== Vibrio cholerae VC_2063 Phosphorelay protein LuxU ==

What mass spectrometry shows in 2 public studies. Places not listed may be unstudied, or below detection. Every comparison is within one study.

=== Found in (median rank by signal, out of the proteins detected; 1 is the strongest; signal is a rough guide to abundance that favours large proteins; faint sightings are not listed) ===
cultured cells [no. 190 of 2200 (1 study)]

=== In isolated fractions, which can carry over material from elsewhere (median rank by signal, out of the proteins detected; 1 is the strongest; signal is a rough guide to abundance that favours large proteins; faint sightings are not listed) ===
cultured cells, membranes [no. 100 of 1700 (1 study)]

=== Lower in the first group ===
Vibrio cholerae cells; luxO and hapR double knockout vs luxO knockout: 1.4x (n=4)
Vibrio cholerae N16961 cells; rpoN knockout vs parent strain: 1.3x (n=4)